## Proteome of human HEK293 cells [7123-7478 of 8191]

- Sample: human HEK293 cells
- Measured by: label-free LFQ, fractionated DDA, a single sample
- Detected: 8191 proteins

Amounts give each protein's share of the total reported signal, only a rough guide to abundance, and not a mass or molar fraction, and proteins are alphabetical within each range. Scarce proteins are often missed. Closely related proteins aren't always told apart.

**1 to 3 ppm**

| symbol | protein id | protein name |
| --- | --- | --- |
| A2KBC8 | A2KBC8 | Ig kappa chain V-III region B6 |
| A8K3Y5 | A8K3Y5 | Cell growth-regulating nucleolar protein |
| AADAT | Q8N5Z0 | Kynurenine/alpha-aminoadipate aminotransferase, mitochondrial |
| ABHD17B | Q5VST6 | Alpha/beta hydrolase domain-containing protein 17B |
| ABHD18 | Q0P651 | Protein ABHD18 |
| ABHD5 | Q8WTS1 | 1-acylglycerol-3-phosphate O-acyltransferase ABHD5 |
| ACAP3 | Q96P50 | Arf-GAP with coiled-coil, ANK repeat and PH domain-containing protein 3 |
| ACAT1 | E9PKF3 |  |
| ACYP2 | P14621 | Acylphosphatase-2 |
| ADCY3 | O60266 | Adenylate cyclase type 3 |
| AFAP1 | Q8N556 | Actin filament-associated protein 1 |
| AIG1 | Q9NVV5 | Androgen-induced gene 1 protein |
| ALDH1L1 | O75891 | Cytosolic 10-formyltetrahydrofolate dehydrogenase |
| ALKBH6 | Q3KRA9 | Probable RNA/DNA demethylase ALKBH6 |
| AMMECR1 | Q9Y4X0 | Nuclear protein AMMECR1 |
| AMY2A/AMY2B | P04746 | Pancreatic alpha-amylase |
| AP1S3 | Q96PC3 | AP-1 complex subunit sigma-3 |
| AP4S1 | Q9Y587 | AP-4 complex subunit sigma-1 |
| AP5M1 | Q9H0R1 | AP-5 complex subunit mu-1 |
| APBA3 | O96018 | Amyloid-beta A4 precursor protein-binding family A member 3 |
| APPBP2 | Q92624 | Amyloid protein-binding protein 2 |
| ARHGAP22 | Q7Z5H3 | Rho GTPase-activating protein 22 |
| ARID5B | Q14865 | AT-rich interactive domain-containing protein 5B |
| ARMCX5 | Q6P1M9 | Armadillo repeat-containing X-linked protein 5 |
| ASH1L | Q9NR48 | Histone-lysine N-methyltransferase ASH1L |
| ATP9A | O75110 | Probable phospholipid-transporting ATPase IIA |
| ATXN1L | P0C7T5 | Ataxin-1-like |
| AZI2 | Q9H6S1 | 5-azacytidine-induced protein 2 |
| B4DFH8 | B4DFH8 | cDNA FLJ52270, highly similar to Fragile X mental retardation 1 protein |
| B4DN23 | B4DN23 | Atypical kinase COQ8A, mitochondrial |
| B4DXL9 | B4DXL9 | cDNA FLJ53677, highly similar to Drebrin-like protein |
| B4E138 | B4E138 | cDNA FLJ50940, highly similar to PHD finger protein 6 |
| B4GALT4 | O60513 | Beta-1,4-galactosyltransferase 4 |
| B9D1 | Q9UPM9 | B9 domain-containing protein 1 |
| BAHD1 | Q8TBE0 | Bromo adjacent homology domain-containing 1 protein |
| BBS2 | Q9BXC9 | BBSome complex member BBS2 |
| BNIP3L | O60238 | BCL2/adenovirus E1B 19 kDa protein-interacting protein 3-like |
| BRMS1 | Q9HCU9 | Breast cancer metastasis-suppressor 1 |
| BRPF3 | Q9ULD4 | Bromodomain and PHD finger-containing protein 3 |
| BSCL2 | Q96G97 | Seipin |
| BTBD10 | Q9BSF8 | BTB/POZ domain-containing protein 10 |
| C16orf87 | Q6PH81 | UPF0547 protein C16orf87 |
| C1GALT1C1 | Q96EU7 | C1GALT1-specific chaperone 1 |
| C2CD2L | O14523 | Phospholipid transfer protein C2CD2L |
| C2orf68 | Q2NKX9 | UPF0561 protein C2orf68 |
| C2orf72 | A6NCS6 | Uncharacterized protein C2orf72 |
| C3orf33 | Q6P1S2 | Protein C3orf33 |
| C9orf40 | Q8IXQ3 | Uncharacterized protein C9orf40 |
| C9orf72 | Q96LT7 | Guanine nucleotide exchange factor C9orf72 |
| CASTOR2 | A6NHX0 | Cytosolic arginine sensor for mTORC1 subunit 2 |
| CASZ1 | Q86V15 | Zinc finger protein castor homolog 1 |
| CCDC106 | Q9BWC9 | Coiled-coil domain-containing protein 106 |
| CCDC120 | Q96HB5 | Coiled-coil domain-containing protein 120 |
| CCDC9B | Q6ZUT6 | Coiled-coil domain-containing protein 9B |
| CCNYL1 | Q8N7R7 | Cyclin-Y-like protein 1 |
| CD320 | Q9NPF0 | CD320 antigen |
| CDC42EP3 | Q9UKI2 | Cdc42 effector protein 3 |
| CDS1 | Q92903 | Phosphatidate cytidylyltransferase 1 |
| CELSR2 | Q9HCU4 | Cadherin EGF LAG seven-pass G-type receptor 2 |
| CENPP | Q6IPU0 | Centromere protein P |
| CEP20 | Q96NB1 | Centrosomal protein 20 |
| CES3 | Q6UWW8 | Carboxylesterase 3 |
| CHCHD7 | Q9BUK0 | Coiled-coil-helix-coiled-coil-helix domain-containing protein 7 |
| CHFR | Q96EP1 | E3 ubiquitin-protein ligase CHFR |
| CHPT1 | Q8WUD6 | Cholinephosphotransferase 1 |
| CHST12 | Q9NRB3 | Carbohydrate sulfotransferase 12 |
| CHTF8 | P0CG13 | Chromosome transmission fidelity protein 8 homolog |
| CLOCK | O15516 | Circadian locomoter output cycles protein kaput |
| CLSTN1 | O94985 | Calsyntenin-1 |
| CNTROB | Q8N137 | Centrobin |
| COBL | O75128 | Protein cordon-bleu |
| COL18A1 | P39060 | Collagen alpha-1(XVIII) chain |
| COLEC12 | Q5KU26 | Collectin-12 |
| COQ4 | Q9Y3A0 | Ubiquinone biosynthesis protein COQ4 homolog, mitochondrial |
| CORO2A | Q92828 | Coronin-2A |
| CPAP | Q9HC77 | Centrosomal P4.1-associated protein |
| CPTP | Q5TA50 | Ceramide-1-phosphate transfer protein |
| CSNK1G1 | Q9HCP0 | Casein kinase I isoform gamma-1 |
| CSPP1 | Q1MSJ5 | Centrosome and spindle pole-associated protein 1 |
| CTTNBP2 | Q8WZ74 | Cortactin-binding protein 2 |
| DBF4 | Q9UBU7 | Protein DBF4 homolog A |
| DCAF15 | Q66K64 | DDB1- and CUL4-associated factor 15 |
| DCAF4 | Q8WV16 | DDB1- and CUL4-associated factor 4 |
| DCLK2 | Q8N568 | Serine/threonine-protein kinase DCLK2 |
| DECR2 | Q9NUI1 | Peroxisomal 2,4-dienoyl-CoA reductase [(3E)-enoyl-CoA-producing] |
| DENND1A | Q8TEH3 | DENN domain-containing protein 1A |
| DENND5B | Q6ZUT9 | DENN domain-containing protein 5B |
| DEPDC1B | Q8WUY9 | DEP domain-containing protein 1B |
| DHRS3 | O75911 | Short-chain dehydrogenase/reductase 3 |
| DLGAP4 | Q9Y2H0 | Disks large-associated protein 4 |
| DNAJC18 | Q9H819 | DnaJ homolog subfamily C member 18 |
| DNAJC24 | Q6P3W2 | DnaJ homolog subfamily C member 24 |
| DPY19L3 | Q6ZPD9 | Protein C-mannosyl-transferase DPY19L3 |
| DPY19L4 | Q7Z388 | Probable C-mannosyltransferase DPY19L4 |
| DUSP22 | Q9NRW4 | Dual specificity protein phosphatase 22 |
| DYNC1I1 | O14576 | Cytoplasmic dynein 1 intermediate chain 1 |
| DZIP3 | Q86Y13 | E3 ubiquitin-protein ligase DZIP3 |
| E4F1 | Q66K89 | Transcription factor E4F1 |
| EDEM2 | Q9BV94 | ER degradation-enhancing alpha-mannosidase-like protein 2 |
| EEF1AKMT2 | Q5JPI9 | EEF1A lysine methyltransferase 2 |
| EGFL7 | Q9UHF1 | Epidermal growth factor-like protein 7 |
| EIF4E3 | Q8N5X7 | Eukaryotic translation initiation factor 4E type 3 |
| ELK1 | P19419 | ETS domain-containing protein Elk-1 |
| EMC6 | Q9BV81 | ER membrane protein complex subunit 6 |
| EPHX4 | Q8IUS5 | Epoxide hydrolase 4 |
| EXO1 | Q9UQ84 | Exonuclease 1 |
| FAM174A | Q8TBP5 | Membrane protein FAM174A |
| FAM204A | Q9H8W3 | Protein FAM204A |
| FAM219A | Q8IW50 | Protein FAM219A |
| FAM234B | A2RU67 | Protein FAM234B |
| FAM76A | Q8TAV0 | Protein FAM76A |
| FBXO17 | Q96EF6 | F-box only protein 17 |
| FBXO4 | Q9UKT5 | F-box only protein 4 |
| FCGRT | P55899 | IgG receptor FcRn large subunit p51 |
| FHIP2B | Q86V87 | FHF complex subunit HOOK-interacting protein 2B |
| FRRS1 | Q6ZNA5 | Ferric-chelate reductase 1 |
| FRS2 | Q8WU20 | Fibroblast growth factor receptor substrate 2 |
| FUCA1 | P04066 | Tissue alpha-L-fucosidase |
| FUNDC1 | Q8IVP5 | FUN14 domain-containing protein 1 |
| FZD3 | Q9NPG1 | Frizzled-3 |
| GALNS | P34059 | N-acetylgalactosamine-6-sulfatase |
| GATAD1 | Q8WUU5 | GATA zinc finger domain-containing protein 1 |
| GLT8D2 | Q9H1C3 | Glycosyltransferase 8 domain-containing protein 2 |
| GMIP | Q9P107 | GEM-interacting protein |
| GNA12 | Q03113 | Guanine nucleotide-binding protein subunit alpha-12 |
| GNB5 | O14775 | Guanine nucleotide-binding protein subunit beta-5 |
| GNPTAB | Q3T906 | N-acetylglucosamine-1-phosphotransferase subunits alpha/beta |
| GNPTG | Q9UJJ9 | N-acetylglucosamine-1-phosphotransferase subunit gamma |
| GPSM2 | P81274 | G-protein-signaling modulator 2 |
| GSDME | O60443 | Gasdermin-E |
| HCFC2 | Q9Y5Z7 | Host cell factor 2 |
| HERPUD1 | Q15011 | Homocysteine-responsive endoplasmic reticulum-resident ubiquitin-like domain member 1 protein |
| HEY1 | Q9Y5J3 | Hairy/enhancer-of-split related with YRPW motif protein 1 |
| HJURP | Q8NCD3 | Holliday junction recognition protein |
| HOMEZ | Q8IX15 | Homeobox and leucine zipper protein Homez |
| HOXA13 | P31271 | Homeobox protein Hox-A13 |
| HRMT1L2 | Q5U8W9 | type I protein arginine methyltransferase |
| HSPG2 | P98160 | Basement membrane-specific heparan sulfate proteoglycan core protein |
| HYI | Q5T013 | Putative hydroxypyruvate isomerase |
| HYKK | A2RU49 | Hydroxylysine kinase |
| ING1 | Q9UK53 | Inhibitor of growth protein 1 |
| INO80B | Q9C086 | INO80 complex subunit B |
| ITM2C | Q9NQX7 | Integral membrane protein 2C |
| ITPR1 | A0A3B3ITU8 | Inositol 1,4,5-trisphosphate receptor |
| JADE1 | Q6IE81 | Protein Jade-1 |
| KAT14 | Q9H8E8 | Cysteine-rich protein 2-binding protein |
| KATNBL1 | Q9H079 | KATNB1-like protein 1 |
| KCTD18 | Q6PI47 | BTB/POZ domain-containing protein KCTD18 |
| KIF13A | Q9H1H9 | Kinesin-like protein KIF13A |
| KIF18A | Q8NI77 | Kinesin-like protein KIF18A |
| KIFC3 | Q9BVG8 | Kinesin-like protein KIFC3 |
| KIZ | Q2M2Z5 | Centrosomal protein kizuna |
| KLHDC2 | Q9Y2U9 | Kelch domain-containing protein 2 |
| KLHL12 | Q53G59 | Kelch-like protein 12 |
| KLHL20 | Q9Y2M5 | Kelch-like protein 20 |
| KLHL26 | Q53HC5 | Kelch-like protein 26 |
| LARP6 | Q9BRS8 | La-related protein 6 |
| LDAF1 | I3L288 | Lipid droplet assembly factor 1 |
| LDLR | P01130 | Low-density lipoprotein receptor |
| LHFPL2 | Q6ZUX7 | LHFPL tetraspan subfamily member 2 protein |
| LIMK1 | P53667 | LIM domain kinase 1 |
| LIPT2 | A6NK58 | Octanoyl-[acyl-carrier-protein]:protein N-octanoyltransferase LIPT2, mitochondrial |
| LMF1 | Q96S06 | Lipase maturation factor 1 |
| LRP11 | Q86VZ4 | Low-density lipoprotein receptor-related protein 11 |
| MAN2A2 | P49641 | Alpha-mannosidase 2x |
| MANBA | O00462 | Beta-mannosidase |
| MAOB | P27338 | Amine oxidase [flavin-containing] B |
| MAP3K1 | Q13233 | Mitogen-activated protein kinase kinase kinase 1 |
| MAP4K2 | Q12851 | Mitogen-activated protein kinase kinase kinase kinase 2 |
| MAPK13 | O15264 | Mitogen-activated protein kinase 13 |
| MAPKBP1 | O60336 | Mitogen-activated protein kinase-binding protein 1 |
| MAST4 | O15021 | Microtubule-associated serine/threonine-protein kinase 4 |
| MBLAC1 | A4D2B0 | Metallo-beta-lactamase domain-containing protein 1 |
| MBOAT2 | Q6ZWT7 | Membrane-bound glycerophospholipid O-acyltransferase 2 |
| MBTPS1 | Q14703 | Membrane-bound transcription factor site-1 protease |
| MBTPS2 | O43462 | Membrane-bound transcription factor site-2 protease |
| MEGF8 | Q7Z7M0 | Multiple epidermal growth factor-like domains protein 8 |
| MEIS1 | O00470 | Homeobox protein Meis1 |
| MERTK | Q12866 | Tyrosine-protein kinase Mer |
| METTL6 | Q8TCB7 | tRNA N(3)-cytidine methyltransferase METTL6 |
| METTL9 | Q9H1A3 | Protein-L-histidine N-pros-methyltransferase |
| MFGE8 | Q08431 | Lactadherin |
| MFSD12 | Q6NUT3 | Major facilitator superfamily domain-containing protein 12 |
| MFSD4B | Q5TF39 | Sodium-dependent glucose transporter 1 |
| MICAL2 | O94851 | [F-actin]-monooxygenase MICAL2 |
| MIEF2 | Q96C03 | Mitochondrial dynamics protein MID49 |
| MKNK2 | Q9HBH9 | MAP kinase-interacting serine/threonine-protein kinase 2 |
| MLLT10 | P55197 | Protein AF-10 |
| MOXD1 | Q6UVY6 | DBH-like monooxygenase protein 1 |
| MSL3/MSL3B | Q8N5Y2 | MSL complex subunit 3 |
| MT2A | P02795 | Metallothionein-2 |
| MTFR2 | Q6P444 | Mitochondrial fission regulator 2 |
| MVB12B | Q9H7P6 | Multivesicular body subunit 12B |
| MYPN | Q86TC9 | Myopalladin |
| NAA80 | Q93015 | N-alpha-acetyltransferase 80 |
| NACAD | O15069 | NAC-alpha domain-containing protein 1 |
| NDFIP1 | Q9BT67 | NEDD4 family-interacting protein 1 |
| NEK6 | Q9HC98 | Serine/threonine-protein kinase Nek6 |
| NEXN | Q0ZGT2 | Nexilin |
| NKIRAS1 | Q9NYS0 | NF-kappa-B inhibitor-interacting Ras-like protein 1 |
| NOL3 | O60936 | Nucleolar protein 3 |
| NPAT | Q14207 | Protein NPAT |
| NPHP3 | Q7Z494 | Nephrocystin-3 |
| NPHP4 | O75161 | Nephrocystin-4 |
| NRCAM | Q92823 | Neuronal cell adhesion molecule |
| NSUN3 | Q9H649 | tRNA (cytosine(34)-C(5))-methyltransferase, mitochondrial |
| NTAQ1 | Q96HA8 | Protein N-terminal glutamine amidohydrolase |
| NTRK3 | Q16288 | NT-3 growth factor receptor |
| OCC1 | Q8TAD7 | Overexpressed in colon carcinoma 1 protein |
| ORMDL1 | Q9P0S3 | ORM1-like protein 1 |
| PABIR1 | Q96E09 | PPP2R1A-PPP2R2A-interacting phosphatase regulator 1 |
| PANK3 | Q9H999 | Pantothenate kinase 3 |
| PARP16 | Q8N5Y8 | Protein mono-ADP-ribosyltransferase PARP16 |
| PCDH7 | O60245 | Protocadherin-7 |
| PCNX3 | Q9H6A9 | Pecanex-like protein 3 |
| PCOLN3 | D3DX81 |  |
| PDE10A | Q9Y233 | cAMP and cAMP-inhibited cGMP 3',5'-cyclic phosphodiesterase 10A |
| PDIA2 | Q13087 | Protein disulfide-isomerase A2 |
| PEX12 | O00623 | Peroxisome assembly protein 12 |
| PGAP4 | Q9BRR3 | GPI-N-acetylgalactosamine transferase PGAP4 |
| PGGHG | Q32M88 | Protein-glucosylgalactosylhydroxylysine glucosidase |
| PHF20 | Q9BVI0 | PHD finger protein 20 |
| PHLDB3 | Q6NSJ2 | Pleckstrin homology-like domain family B member 3 |
| PIAS3 | Q9Y6X2 | E3 SUMO-protein ligase PIAS3 |
| PIGA | P37287 | Phosphatidylinositol N-acetylglucosaminyltransferase subunit A |
| PIGH | Q14442 | Phosphatidylinositol N-acetylglucosaminyltransferase subunit H |
| PIGM | Q9H3S5 | GPI alpha-1,4-mannosyltransferase I, catalytic subunit |
| PIGN | O95427 | GPI ethanolamine phosphate transferase 1 |
| PLCB1 | Q9NQ66 | 1-phosphatidylinositol 4,5-bisphosphate phosphodiesterase beta-1 |
| PLD6 | Q8N2A8 | Mitochondrial cardiolipin hydrolase |
| POMGNT1 | Q8WZA1 | Protein O-linked-mannose beta-1,2-N-acetylglucosaminyltransferase 1 |
| POMT1 | Q9Y6A1 | Protein O-mannosyl-transferase 1 |
| PPM1H | Q9ULR3 | Protein phosphatase 1H |
| PPP2R3C | Q969Q6 | Serine/threonine-protein phosphatase 2A regulatory subunit B'' subunit gamma |
| PTOV1 | Q86YD1 | Prostate tumor-overexpressed gene 1 protein |
| PUS10 | Q3MIT2 | tRNA pseudouridine synthase Pus10 |
| Q86T04 | Q86T04 | Full-length cDNA clone CS0DJ014YO21 of T cells (Jurkat cell line) of Homo sapiens (human) |
| QPCT | Q16769 | Glutaminyl-peptide cyclotransferase |
| R3HDM4 | Q96D70 | R3H domain-containing protein 4 |
| RAB3IP | Q96QF0 | Rab-3A-interacting protein |
| RASSF1 | Q9NS23 | Ras association domain-containing protein 1 |
| RBFA | Q8N0V3 | Putative ribosome-binding factor A, mitochondrial |
| RBM47 | A0AV96 | RNA-binding protein 47 |
| REST | Q13127 | RE1-silencing transcription factor |
| RGP1 | Q92546 | RAB6A-GEF complex partner protein 2 |
| RIN3 | Q8TB24 | Ras and Rab interactor 3 |
| RLIM | Q9NVW2 | E3 ubiquitin-protein ligase RLIM |
| RNASEL | Q05823 | 2-5A-dependent ribonuclease |
| RNF115 | Q9Y4L5 | E3 ubiquitin-protein ligase RNF115 |
| RNF128 | Q8TEB7 | E3 ubiquitin-protein ligase RNF128 |
| RNF141 | Q8WVD5 | RING finger protein 141 |
| RNF167 | Q9H6Y7 | E3 ubiquitin-protein ligase RNF167 |
| RNF187 | Q5TA31 | E3 ubiquitin-protein ligase RNF187 |
| RNF8 | O76064 | E3 ubiquitin-protein ligase RNF8 |
| RRAS | P10301 | Ras-related protein R-Ras |
| RWDD3 | Q9Y3V2 | RWD domain-containing protein 3 |
| SCD5 | Q86SK9 | Stearoyl-CoA desaturase 5 |
| SDK1 | Q7Z5N4 | Protein sidekick-1 |
| SDK2 | Q58EX2 | Protein sidekick-2 |
| SEC61A2 | Q9H9S3 | Protein transport protein Sec61 subunit alpha isoform 2 |
| SEMA4C | Q9C0C4 | Semaphorin-4C |
| SERINC3 | Q13530 | Serine incorporator 3 |
| SERPINE2 | B4DMR3 |  |
| SFMBT1 | Q9UHJ3 | Scm-like with four MBT domains protein 1 |
| SGO1 | Q5FBB7 | Shugoshin 1 |
| SGO2 | Q562F6 | Shugoshin 2 |
| SHROOM1 | Q2M3G4 | Protein Shroom1 |
| SHROOM3 | Q8TF72 | Protein Shroom3 |
| SIAH1 | Q8IUQ4 | E3 ubiquitin-protein ligase SIAH1 |
| SIPA1L1 | O43166 | Signal-induced proliferation-associated 1-like protein 1 |
| SKI | P12755 | Ski oncogene |
| SLC15A4 | Q8N697 | Solute carrier family 15 member 4 |
| SLC19A1 | P41440 | Reduced folate transporter |
| SLC25A44 | Q96H78 | Solute carrier family 25 member 44 |
| SLC25A52 | Q3SY17 | Mitochondrial nicotinamide adenine dinucleotide transporter SLC25A52 |
| SLC26A2 | P50443 | Sulfate transporter |
| SLC35A2 | P78381 | UDP-galactose translocator |
| SLC39A3 | Q9BRY0 | Zinc transporter ZIP3 |
| SLC6A8 | P48029 | Sodium- and chloride-dependent creatine transporter 1 |
| SMIM26 | A0A096LP01 | Small integral membrane protein 26 |
| SNAPC2 | Q13487 | snRNA-activating protein complex subunit 2 |
| SNX11 | Q9Y5W9 | Sorting nexin-11 |
| SNX21 | Q969T3 | Sorting nexin-21 |
| SNX24 | Q9Y343 | Sorting nexin-24 |
| SNX29 | Q8TEQ0 | Sorting nexin-29 |
| SOBP | A7XYQ1 | Sine oculis-binding protein homolog |
| SOX13 | Q9UN79 | Transcription factor SOX-13 |
| SOX5 | P35711 | Transcription factor SOX-5 |
| SPAG1 | A0A024R9D8 |  |
| SPATA2 | Q9UM82 | Spermatogenesis-associated protein 2 |
| SPIN4 | Q56A73 | Spindlin-4 |
| SRR | Q9GZT4 | Serine racemase |
| STEAP1 | Q9UHE8 | STEAP1 protein |
| STON2 | Q8WXE9 | Stonin-2 |
| STYX | Q8WUJ0 | Serine/threonine/tyrosine-interacting protein |
| TAF9B | Q9HBM6 | Transcription initiation factor TFIID subunit 9B |
| TCHH | Q07283 | Trichohyalin |
| TCHP | Q9BT92 | Trichoplein keratin filament-binding protein |
| TCTN3 | Q6NUS6 | Tectonic-3 |
| TFAP2A | P05549 | Transcription factor AP-2-alpha |
| TFAP2C | Q92754 | Transcription factor AP-2 gamma |
| TGFBR1 | P36897 | TGF-beta receptor type-1 |
| TM7SF3 | Q9NS93 | Transmembrane 7 superfamily member 3 |
| TMEM35B | Q8NCS4 | Transmembrane protein 35B |
| TMEM39A | Q9NV64 | Transmembrane protein 39A |
| TMEM41A | Q96HV5 | Transmembrane protein 41A |
| TMEM50B | P56557 | Transmembrane protein 50B |
| TMEM62 | Q0P6H9 | Transmembrane protein 62 |
| TMEM69 | Q5SWH9 | Transmembrane protein 69 |
| TNFAIP1 | Q13829 | BTB/POZ domain-containing adapter for CUL3-mediated RhoA degradation protein 2 |
| TNRC6C | Q9HCJ0 | Trinucleotide repeat-containing gene 6C protein |
| TOP1MT | E5RIC7 | DNA topoisomerase I |
| TPRG1L | Q5T0D9 | Tumor protein p63-regulated gene 1-like protein |
| TRAK1 | Q9UPV9 | Trafficking kinesin-binding protein 1 |
| TRIM21 | P19474 | E3 ubiquitin-protein ligase TRIM21 |
| TRIM37 | O94972 | E3 ubiquitin-protein ligase TRIM37 |
| TRIM59 | Q8IWR1 | Tripartite motif-containing protein 59 |
| TRPM4 | Q8TD43 | Transient receptor potential cation channel subfamily M member 4 |
| TSC22D1 | Q15714 | TSC22 domain family protein 1 |
| TTC12 | Q9H892 | Tetratricopeptide repeat protein 12 |
| TTC14 | Q96N46 | Tetratricopeptide repeat protein 14 |
| TTC8 | Q8TAM2 | Tetratricopeptide repeat protein 8 |
| TUBB8 | Q3ZCM7 | Tubulin beta-8 chain |
| TYRO3 | Q06418 | Tyrosine-protein kinase receptor TYRO3 |
| UBXN8 | O00124 | UBX domain-containing protein 8 |
| UNKL | E9PDK2 | Unk like zinc finger |
| UPF3A | Q9H1J1 | Regulator of nonsense transcripts 3A |
| USP40 | Q9NVE5 | Ubiquitin carboxyl-terminal hydrolase 40 |
| VANGL2 | Q9ULK5 | Vang-like protein 2 |
| WASF3 | Q9UPY6 | Actin-binding protein WASF3 |
| WDR25 | Q64LD2 | WD repeat-containing protein 25 |
| WNK3 | Q9BYP7 | Serine/threonine-protein kinase WNK3 |
| WWP1 | Q9H0M0 | NEDD4-like E3 ubiquitin-protein ligase WWP1 |
| YJU2B | P13994 | Probable splicing factor YJU2B |
| YY1AP1 | I6L9C2 | YY1AP1 protein |
| ZBED4 | O75132 | Zinc finger BED domain-containing protein 4 |
| ZBTB17 | Q13105 | Zinc finger and BTB domain-containing protein 17 |
| ZBTB34 | Q8NCN2 | Zinc finger and BTB domain-containing protein 34 |
| ZC3H12A | Q5D1E8 | Endoribonuclease ZC3H12A |
| ZCCHC7 | Q8N3Z6 | Zinc finger CCHC domain-containing protein 7 |
| ZDHHC4 | Q9NPG8 | Palmitoyltransferase ZDHHC4 |
| ZFP37 | Q9Y6Q3 | Zinc finger protein 37 homolog |
| ZFYVE21 | Q9BQ24 | Zinc finger FYVE domain-containing protein 21 |
| ZMAT3 | Q9HA38 | Zinc finger matrin-type protein 3 |
| ZMAT5 | Q9UDW3 | Zinc finger matrin-type protein 5 |
| ZNF189 | O75820 | Zinc finger protein 189 |
| ZNF331 | Q9NQX6 | Zinc finger protein 331 |
| ZNF391 | Q9UJN7 | Zinc finger protein 391 |
| ZNF410 | Q86VK4 | Zinc finger protein 410 |
| ZNF580 | Q9UK33 | Zinc finger protein 580 |
| ZNF614 | Q8N883 | Zinc finger protein 614 |
| ZNF620 | Q6ZNG0 | Zinc finger protein 620 |
| ZNF652 | Q9Y2D9 | Zinc finger protein 652 |
| ZNF654 | Q8IZM8 | Zinc finger protein 654 |
| ZNF724 | A8MTY0 | Zinc finger protein 724 |
| ZSCAN26 | Q16670 | Zinc finger and SCAN domain-containing protein 26 |